BACE2 (Beta-secretase 2) in Macaca mulatta

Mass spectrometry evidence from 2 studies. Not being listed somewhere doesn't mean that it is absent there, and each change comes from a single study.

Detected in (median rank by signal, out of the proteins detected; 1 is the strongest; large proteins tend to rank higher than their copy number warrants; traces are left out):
  seminal plasma; #660 of 1600 (1 study)
  stomach; #1400 of 6600 (1 study)
  duodenum; #1900 of 5900 (1 study)
  cecum; #2400 of 6500 (1 study)
  ileocecum; #2500 of 5300 (1 study)